Methylglutarylcarnitine

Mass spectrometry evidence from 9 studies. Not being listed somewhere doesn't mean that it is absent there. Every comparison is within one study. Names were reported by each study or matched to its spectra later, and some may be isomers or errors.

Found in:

- bone marrow (Mus musculus) [1 study]
- kidney cortex (Mus musculus) [1 study]
- liver (Mus musculus) [1 study]
- blood serum (Mus musculus) [1 study]
- heart ventricle (Mus musculus) [1 study]
- colon (Mus musculus) [1 study]
- lung (Mus musculus) [1 study]
- skeletal muscle (tibialis anterior) (Mus musculus) [1 study]
- skeletal muscle (upper arm) (Mus musculus) [1 study]
- kidney (Mus musculus) [1 study]
- blood plasma (Rattus norvegicus) [1 study]
- blood serum (Rattus norvegicus) [1 study]

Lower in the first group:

- Rev-erbα/β cardiomyocyte knockout vs wild type, both on chow diet [heart ventricle of male mice]: 3.8× (n=3)
- Rev-erbα/β cardiomyocyte knockout vs wild type, both on high-fat high-sucrose diet [heart ventricle of male mice]: 2.3× (n=3)